Bos taurus PTPN1 Tyrosine-protein phosphatase non-receptor type

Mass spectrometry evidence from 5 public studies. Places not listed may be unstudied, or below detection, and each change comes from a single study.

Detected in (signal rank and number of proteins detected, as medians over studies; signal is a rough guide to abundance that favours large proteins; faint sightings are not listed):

  granulosa cells | #1700 of 4100 (1 study)
  testis | #1800 of 4400 (1 study)
  blastocyst | #1400 of 2300 (1 study)
  myoblasts | #2700 of 4800 (1 study)
  kidney | #3200 of 5200 (1 study)